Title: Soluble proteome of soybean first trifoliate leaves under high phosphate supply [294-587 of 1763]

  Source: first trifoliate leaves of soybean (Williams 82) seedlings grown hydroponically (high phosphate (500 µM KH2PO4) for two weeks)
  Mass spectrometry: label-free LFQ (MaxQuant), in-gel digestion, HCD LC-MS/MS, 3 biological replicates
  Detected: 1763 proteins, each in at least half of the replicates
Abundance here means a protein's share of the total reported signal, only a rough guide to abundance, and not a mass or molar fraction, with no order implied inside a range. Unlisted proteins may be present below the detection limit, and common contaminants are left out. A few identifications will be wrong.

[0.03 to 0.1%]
A0A0R0F6M9 (Glucose-1-phosphate adenylyltransferase); A0A0R0JPJ7 (ATP synthase subunit gamma); A0A0R4J365 (Geranylgeranyl diphosphate reductase, chloroplastic); A0A0R4J532 (NAD(P)H dehydrogenase (quinone)); ALDH2B4 (aldehyde dehydrogenase (NAD(+))) [I1KCH8]; B0M196 (Peroxisomal ascorbate peroxidase); C6T049 (WBb98N11.9 protein); C6T9R8 (Glyceraldehyde-3-phosphate dehydrogenase); C6TFK7 (Mitochondrial carnitine/acylcarnitine carrier-like protein); C6TGW2 (14-3-3 protein SGF14g); CYP14 (Peptidyl-prolyl cis-trans isomerase) [C6TJK9]; GLYMA_01G132500 (Non-specific lipid-transfer protein) [I1J7P1]; GLYMA_04G195100 (Translation elongation factor EF1B beta/delta subunit guanine nucleotide exchange domain-containing protein) [I1JXJ3]; GLYMA_04G226900 (Large ribosomal subunit protein uL6 alpha-beta domain-containing protein) [I1JYG3]; GLYMA_05G033500 (aminobutyraldehyde dehydrogenase) [I1JZW5]; GLYMA_05G209200 (Puromycin-sensitive aminopeptidase) [A0A0R0K6W2]; GLYMA_07G019900 (glyoxylate reductase (NADP(+))) [I1KGN9]; GLYMA_08G042300 (40S ribosomal protein S15) [I1KQ69]; GLYMA_10G245200 (40S ribosomal protein S3a) [I1LE22]; GLYMA_11G099300 (50S ribosomal protein L12, chloroplastic) [K7LNW5]; GLYMA_11G122700 (Uncharacterized protein) [I1LJJ4]; GLYMA_13G237800 (40S ribosomal protein S6) [I1M223]; GLYMA_13G336200 (Triosephosphate isomerase) [A0A368UHG1]; GLYMA_15G108400 (Lactoylglutathione lyase) [I1MFH9]; GLYMA_15G177800 (Cysteine proteinase) [I1MHG0]; GLYMA_17G108500 (H(+)-exporting diphosphatase) [K7ML14]; GLYMA_18G237400 (Large ribosomal subunit protein uL5c) [I1N3U5]; GSTU30 (glutathione transferase) [I1KK66]; HIR1 (Band 7 domain-containing protein) [I1N627].
I1JFW7 (Small ribosomal subunit protein uS7 domain-containing protein); I1JMQ2 (Large ribosomal subunit protein uL4c); I1JVU2 (60S ribosomal protein L13); I1JZ46 (L-ascorbate peroxidase); I1KNE0 (lactoylglutathione lyase); I1KTQ4 (Citrate synthase); I1KWI0 (UDP-arabinopyranose mutase); I1LK73 (50S ribosomal protein L23, chloroplastic); I1M3C1 (Large ribosomal subunit protein uL18 C-terminal eukaryotes domain-containing protein); I1MJN7 (ATP synthase subunit O, mitochondrial); I1MKN8 (Cyanobacterial aminoacyl-tRNA synthetase CAAD domain-containing protein); I1MMH6 (Pectin acetylesterase); I1MPM4 (Tripeptidyl-peptidase 2); I1MUN1 (adenylate kinase); LOC100500084 (monodehydroascorbate reductase (NADH)) [A0A0R0HR30]; LOC100500096 (Peroxiredoxin) [C6T073]; LOC100777515 (Phosphoribulokinase) [I1J4L6]; LOC100778188 (Aminomethyltransferase) [I1KNF5]; LOC100780377 (oligopeptidase A) [I1L4U3]; LOC100780585 (Enoyl reductase (ER) domain-containing protein) [I1N1G8]; LOC100783902 (Glyceraldehyde-3-phosphate dehydrogenase) [I1KC70]; LOC100784395 (Uncharacterized protein) [I1LU31]; LOC100784482 (Rhodanese domain-containing protein) [I1MKL0]; LOC100786978 (2-oxoglutarate dehydrogenase, mitochondrial) [I1JDR2]; LOC100787173 (Aminotransferase class I/classII large domain-containing protein) [I1JC65]; LOC100789789 (Alpha-1,4 glucan phosphorylase) [I1KYU6]; LOC100790187 (Glucose-1-phosphate adenylyltransferase) [I1JJP2]; LOC100790439 (RRM domain-containing protein) [I1K9U6]; LOC100791865 (Dipeptidylpeptidase IV N-terminal domain-containing protein) [I1KAD3].
LOC100794318 (Carboxypeptidase) [I1M4G0]; LOC100796543 (RRM domain-containing protein) [K7LP96]; LOC100798485 (33 kDa subunit of oxygen evolving system of photosystem II) [C6TC92]; LOC100798544 (inorganic diphosphatase) [I1M2J1]; LOC100801140 (NAD(P)-binding domain-containing protein) [I1LJY2]; LOC100810476 (glycine--tRNA ligase) [I1KZJ9]; LOC100810630 (Protein TIC110, chloroplastic) [I1MBI6]; LOC100812707 (Uncharacterized protein) [A0A0R4J4D6]; LOC100813170 (40S ribosomal protein S8) [C6T968]; LOC100816458 (DUF1118 domain-containing protein) [A0A0R0KKJ8]; LOC732611 (Sugar phosphate transporter domain-containing protein) [I1M068]; P50346 (Large ribosomal subunit protein uL10).

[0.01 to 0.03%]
A0A0R0FTU5 (ACT domain-containing protein ACR); A0A0R0G869 (Pyruvate dehydrogenase E1 component subunit beta); A0A0R0GDY6 (Acetyl-CoA C-acetyltransferase); A0A0R0H289 (Serine hydroxymethyltransferase); A0A0R0HEI5 (Uncharacterized protein); A0A0R0J0P8 (Large ribosomal subunit protein uL18 C-terminal eukaryotes domain-containing protein); A0A0R0J4W7 (RNA helicase); A0A0R0JI98 (Translation elongation factor EF1B beta/delta subunit guanine nucleotide exchange domain-containing protein); A0A0R0L1Z4 (aminocyclopropanecarboxylate oxidase); A0A0R4J2Q7 (Uncharacterized protein); A0A0R4J439 (AAA+ ATPase domain-containing protein); A0A0R4J4U0 (carotenoid 9,10-dioxygenase); accC-2 (Biotin carboxylase) [O23960]; B0M1A3 (Peroxisomal hydroxypyruvate reductase); C6SV78 (Ribosomal protein L15); C6SVC4 (O-methyltransferase SOMT-9); C6SW56 (60S ribosomal protein L35); C6SYC0 (Large ribosomal subunit protein uL15/eL18 domain-containing protein); C6SZM2 (Photosystem II reaction center Psb28 protein); C6T0H9 (60S ribosomal protein L23); C6TFJ4 (Outer envelope pore protein 16, chloroplastic); C6TG97 (Proteasome subunit alpha type); C6TH59 (Proteasome subunit alpha type).
C6TME1 (Uncharacterized protein); C6TMV8 (Histone H2A); C6ZJY7 (Serine hydroxymethyltransferase); CAM-2 (Calmodulin-2) [P62163]; CAT1 (Catalase-1/2) [P29756]; CHLI (Magnesium-chelatase subunit ChlI, chloroplastic) [P93162]; CPX (Oxygen-dependent coproporphyrinogen-III oxidase, chloroplastic) [P35055]; DHAR3 (DHAR class glutathione S-transferase) [C6TGU0]; FBP (Fructose-1,6-bisphosphatase, chloroplastic) [Q42796]; FG2 (UDP-glycosyltransferase 79A6) [I1LCI8]; FtsH9 (Filamentation temperature-sensitive H) [F6M9W9]; fusA2 (Elongation factor G-2, chloroplastic) [I1K0K6]; GF14A (14-3-3-like protein A) [Q96450]; GLYMA_01G231900 (Rieske domain-containing protein) [K7K5E9]; GLYMA_02G014000 (protein disulfide-isomerase) [A0A368UII5]; GLYMA_02G222400 (Fructose-bisphosphate aldolase) [I1JH86]; GLYMA_03G098900 (Enoyl reductase (ER) domain-containing protein) [I1JMF7]; GLYMA_03G168700 (S-(hydroxymethyl)glutathione dehydrogenase) [I1JP95]; GLYMA_04G221300 (Superoxide dismutase) [I1JYA9]; GLYMA_04G242000 (Thioredoxin domain-containing protein) [I1JYY2]; GLYMA_05G043200 (RRM domain-containing protein) [A0A0R0JQU1]; GLYMA_05G166800 (SHOOT1 protein) [I1K480]; GLYMA_05G167800 (Guanosine nucleotide diphosphate dissociation inhibitor) [A0A0R0K398].
GLYMA_05G177000 (Uncharacterized protein) [I1K4I3]; GLYMA_05G207100 (Glutathione peroxidase) [I1K6J8]; GLYMA_05G213800 (V-type proton ATPase subunit E) [I1K6C1]; GLYMA_06G024100 (Tubulin beta chain) [I1K7J4]; GLYMA_06G131300 (Thylakoid lumenal 17.4 kDa protein, chloroplastic) [I1KAV5]; GLYMA_06G137100 (caffeate O-methyltransferase) [A0A0R4J3I5]; GLYMA_06G170300 (Purple acid phosphatase) [I1KC33]; GLYMA_06G236200 (Small ribosomal subunit protein bS20c) [I1KDR4]; GLYMA_08G031800 (Complex III subunit II) [A0A0R0ILS3]; GLYMA_09G010000 (Fumarylacetoacetase) [I1KZY9]; GLYMA_09G022400 (Peroxidase) [A0A0R0I2M6]; GLYMA_09G240600 (Uncharacterized protein) [I1L602]; GLYMA_09G249200 (Thioredoxin domain-containing protein) [A0A0R0ID39]; GLYMA_09G277800 (Peroxidase) [I1L738]; GLYMA_10G039000 (Succinate--CoA ligase) [I1L8G3]; GLYMA_10G139500 (Peptidyl-prolyl cis-trans isomerase) [I1LAV9]; GLYMA_10G193500 (Superoxide dismutase) [I1LCI3]; GLYMA_10G298000 (CBM20 domain-containing protein) [A0A0R0I7Q2]; GLYMA_11G012700 (Rubredoxin-like domain-containing protein) [K7LMH5]; GLYMA_11G021700 (Plectin/eS10 N-terminal domain-containing protein) [I1LGD7]; GLYMA_11G102100 (Alanine--tRNA ligase) [A0A368UK73]; GLYMA_11G115400 (40S ribosomal protein S25) [I1LJB4]; GLYMA_11G192500 (Large ribosomal subunit protein bL9c) [I1LKZ0].
GLYMA_12G021100 (Porphobilinogen deaminase, chloroplastic) [K7LSL2]; GLYMA_12G061600 (Ribulose bisphosphate carboxylase large subunit C-terminal domain-containing protein) [A0A0R0H8T4]; GLYMA_12G084100 (NAD-dependent epimerase/dehydratase domain-containing protein) [A0A0R0H2Q4]; GLYMA_12G109800 (O-methyltransferase domain-containing protein) [I1LS00]; GLYMA_12G172500 (Aquaporin PIP2-5) [K7LVG8]; GLYMA_12G223400 (Thioredoxin domain-containing protein) [I1LUZ9]; GLYMA_13G073200 (Translation elongation factor EF1B beta/delta subunit guanine nucleotide exchange domain-containing protein) [I1LWB8]; GLYMA_13G254900 (Heat shock 70 kDa protein, mitochondrial) [I1M2K9]; GLYMA_13G347800 (Lipoxygenase) [I1M599]; GLYMA_14G078100 (Small ribosomal subunit protein uS9c) [I1M8G8]; GLYMA_15G087200 (PdxS/SNZ N-terminal domain-containing protein) [I1MEW6]; GLYMA_15G102600 (30S ribosomal protein S8, chloroplastic) [K7MAP3]; GLYMA_15G194300 (Photosystem I reaction center subunit psaK, chloroplastic) [K7MCH3]; GLYMA_16G008900 (Uncharacterized protein) [A0A0R0FJI5]; GLYMA_16G043500 (Apyrase) [A0A368UJ83]; GLYMA_16G073600 (Enoyl reductase (ER) domain-containing protein) [I1MLW9]; GLYMA_16G218500 (Glutamate decarboxylase) [I1MQM4]; GLYMA_17G075900 (Large ribosomal subunit protein uL10c) [K7MKF1]; GLYMA_17G091000 (aldehyde dehydrogenase (NAD(+))) [I1MTI7]; GLYMA_17G254200 (Thioredoxin) [I1MXZ6]; GLYMA_18G114900 (23 kDa subunit of oxygen evolving system of photosystem II) [I1N123]; GLYMA_18G138900 (Proteasome subunit beta) [K7MS03]; GLYMA_18G234300 (Uncharacterized protein) [A0A0R0FCW9].
GLYMA_19G007800 (PDZ domain-containing protein) [I1N5Q9]; GLYMA_19G260600 (Cyanobacterial aminoacyl-tRNA synthetase CAAD domain-containing protein) [I1NCR7]; GmSGT3 (Soyasaponin III rhamnosyltransferase) [D4Q9Z5]; GSTF13 (Phi class glutathione S-transferase) [I1N104]; GSTU3 (Glutathione S-transferase GST 5) [Q9FQF3]; GSTU37 (Tau class glutathione S-transferase) [C6TAT2]; HEMB (Delta-aminolevulinic acid dehydratase, chloroplastic) [P43210]; I1JFA3 (Ribosome-recycling factor, chloroplastic); I1JSC6 (Large ribosomal subunit protein uL3c); I1JWL3 (Peptidase S49 domain-containing protein); I1JY56 (Actin); I1K0L4 (Acid beta-fructofuranosidase); I1KA18 (Uncharacterized protein); I1KH72 (Acetyltransferase component of pyruvate dehydrogenase complex); I1KJS3 (Phosphofructokinase domain-containing protein); I1KMC2 (Pyruvate kinase); I1KPF0 (monodehydroascorbate reductase (NADH)); I1KPH6 (6-phosphogluconate dehydrogenase, decarboxylating); I1KWA0 (CRAL-TRIO domain-containing protein); I1KXC2 (Uncharacterized protein); I1KZJ1 (Uncharacterized protein); I1L341 (BAHD acyltransferase DCR); I1L4J2 (Uncharacterized protein).
I1L564 (ATP-dependent Clp protease proteolytic subunit); I1L685 (Calreticulin); I1L880 (MPBQ/MBSQ family SAM-binding methyltransferase profile domain-containing protein); I1L903 (Isocitrate dehydrogenase); I1LA42 (beta-glucosidase); I1LAZ4 (Aspartic proteinase); I1LEP0 (FAD-binding FR-type domain-containing protein); I1LHR7 (Succinate dehydrogenase [ubiquinone] flavoprotein subunit, mitochondrial); I1LJ94 (V-type proton ATPase subunit a); I1LN25 (Rhodanese domain-containing protein); I1LQJ9 (Uncharacterized protein); I1LTI8 (IspG TIM-barrel domain-containing protein); I1LU40 (Dienelactone hydrolase domain-containing protein); I1LVA7 (UDP-glucose 4,6-dehydratase); I1LZE1 (Pyruvate kinase); I1M4Y9 (Uncharacterized protein); I1M561 (fructokinase); I1M6M4 (peptidylprolyl isomerase); I1MBZ7 (Uncharacterized protein); I1MKB4 (Cyanobacterial aminoacyl-tRNA synthetase CAAD domain-containing protein); I1MUZ7 (L-lactate dehydrogenase); I1MX58 (aspartate--tRNA ligase); I1MYL7 (T-complex protein 1 subunit epsilon).
I1N3G2 (FAS1 domain-containing protein); I1N528 (PsbP C-terminal domain-containing protein); I1NAH4 (Large ribosomal subunit protein eL24); I1NIU6 (Cysteine synthase); K7K5S3 (Large ribosomal subunit protein eL14 domain-containing protein); K7KQJ6 (NADH:ubiquinone oxidoreductase intermediate-associated protein 30 domain-containing protein); K7MZW1 (60S ribosomal protein L22-2); KTI-3 (Putative Kunitz trypsin protease inhibitor) [B1ACD3]; LEA-1 (Late-embryogenesis abundant protein 1) [C6TLT7]; LOC100499708 (Plastocyanin) [C6SVR0]; LOC100499757 (40S ribosomal protein S7) [I1L4B6]; LOC100499895 (Developmentally-regulated plasma membrane polypeptide) [C6SXW7]; LOC100500267 (Uncharacterized protein) [C6T172]; LOC100500372 (Ferredoxin) [C6T1J0]; LOC100500478 (Nucleoside diphosphate kinase) [I1K081]; LOC100527647 (40S ribosomal protein S19) [C6T4Z6]; LOC100527652 (Cytochrome b-c1 complex subunit 7) [I1MWP7]; LOC100776541 (5-methyltetrahydropteroyltriglutamate--homocysteine S-methyltransferase) [I1JWK3]; LOC100777078 (26S proteasome non-ATPase regulatory subunit 2 homolog) [I1LS70]; LOC100778196 (Ig-like domain-containing protein) [I1MCN3]; LOC100779056 (NAD(P)-binding domain-containing protein) [I1LQ66]; LOC100779355 (Phosphoserine aminotransferase) [I1LI96]; LOC100779964 (Protein THYLAKOID FORMATION1, chloroplastic) [I1KF75].
LOC100780391 (Adenosine kinase) [C6T7F3]; LOC100784101 (Large ribosomal subunit protein uL6 N-terminal domain-containing protein) [I1MJL6]; LOC100787080 (Uncharacterized protein) [I1M3V1]; LOC100787686 (Cytosol aminopeptidase domain-containing protein) [I1JGP8]; LOC100788090 (Sedoheptulose-1,7-bisphosphatase, chloroplastic) [I1LMN5]; LOC100789362 (Coatomer subunit gamma) [I1LQ46]; LOC100790280 (RRM domain-containing protein) [C6TIJ0]; LOC100790700 (Beta-hexosaminidase) [I1JDS6]; LOC100790762 (Enoyl reductase (ER) domain-containing protein) [I1LNP4]; LOC100791245 (Peptidase A1 domain-containing protein) [K7MQS3]; LOC100791799 (Delta(24)-sterol reductase) [I1LIV5]; LOC100792324 (60S ribosomal protein L7a) [I1LIV8]; LOC100792664 (PsbP C-terminal domain-containing protein) [I1JR41]; LOC100793519 (Rubisco accumulation factor 1 C-terminal domain-containing protein) [I1LBR6]; LOC100794481 (Ribonuclease) [I1KBV2]; LOC100796371 (Tubulin alpha chain) [I1N898]; LOC100797345 (Peptidase A1 domain-containing protein) [I1KYC6]; LOC100798150 (Alpha-mannosidase) [I1JXQ5]; LOC100798459 (Triosephosphate isomerase, chloroplastic) [C6TK33]; LOC100798971 (Monocopper oxidase-like protein SKU5) [I1MUX7]; LOC100799344 (Malic enzyme) [I1JMI9]; LOC100799605 (FAS1 domain-containing protein) [I1M665]; LOC100800753 (Uroporphyrinogen decarboxylase) [C6TEE8].
LOC100801236 (Large ribosomal subunit protein uL6c) [I1MPT8]; LOC100801791 (NADP-dependent oxidoreductase domain-containing protein) [I1J6Z7]; LOC100802137 (Ribosomal protein L2) [I1MN72]; LOC100802347 (Uncharacterized protein) [I1L053]; LOC100803381 (NADH:flavin oxidoreductase/NADH oxidase N-terminal domain-containing protein) [I1JAQ7]; LOC100803742 (Plastid lipid-associated protein/fibrillin conserved domain-containing protein) [I1J4S3]; LOC100804285 (Elongation factor Ts, mitochondrial) [I1L4K9]; LOC100804739 (Leucine rich repeat protein) [C6ZS03]; LOC100805016 (Uncharacterized protein) [C6TGZ7]; LOC100805113 (NAD(P)H dehydrogenase (quinone)) [C6TD38]; LOC100805393 (magnesium-protoporphyrin IX monomethyl ester (oxidative) cyclase) [I1JMX7]; LOC100805853 (Alpha-L-fucosidase) [A0A0R0FW44]; LOC100805960 (Elongation factor Tu) [I1JXC1]; LOC100806500 (NADP-dependent oxidoreductase domain-containing protein) [C6TKQ3]; LOC100806545 (Malic enzyme) [I1KIF0]; LOC100807355 (Photosystem II 22 kDa protein, chloroplastic) [I1JZ64]; LOC100807451 (Fructose-1,6-bisphosphatase, cytosolic) [A0A0R4J5J8]; LOC100810190 (Protoporphyrinogen oxidase) [A0A0R4J461]; LOC100811084 (phosphopyruvate hydratase) [I1JPW5]; LOC100811386 (33 kDa subunit of oxygen evolving system of photosystem II) [C6T7N2]; LOC100812294 (Glutamine cyclotransferase) [K7LDM2]; LOC100812847 (Small ribosomal subunit protein bS1c) [C6T883]; LOC100815867 (Plastid lipid-associated protein/fibrillin conserved domain-containing protein) [I1JG19].
LOC100816763 (proline--tRNA ligase) [I1JQX3]; LOC100816874 (40S ribosomal protein S16) [I1KQE3]; LOC100819264 (D-3-phosphoglycerate dehydrogenase) [I1LEI9]; LOC548028 (Beta-ketoacyl-ACP synthetase I-2) [Q9M507]; ndhH (NAD(P)H-quinone oxidoreductase subunit H, chloroplastic) [Q2PMN8]; PAA1 (Proteasome subunit alpha type-6) [O48551]; PRO2/PRO1 (Profilin-2) [O65810]; psbE (Cytochrome b559 subunit alpha) [Q2PMR7]; Q94IC4 (Ferritin-2, chloroplastic); rpl2-A/rpl2-B (Large ribosomal subunit protein uL2cz) [P18663]; RPS13 (Small ribosomal subunit protein uS15) [P62302]; rps3 (Small ribosomal subunit protein uS3c) [Q2PMP7]; rps4 (Small ribosomal subunit protein uS4c) [Q2PMU5]; rps7-A (Small ribosomal subunit protein uS7cz/uS7cy) [P07135]; SIR (Sulfite reductase [ferredoxin], chloroplastic) [Q9AWB2]; TUBB (Tubulin beta chain) [P28551]; VSPB (Stem 31 kDa glycoprotein) [P10743].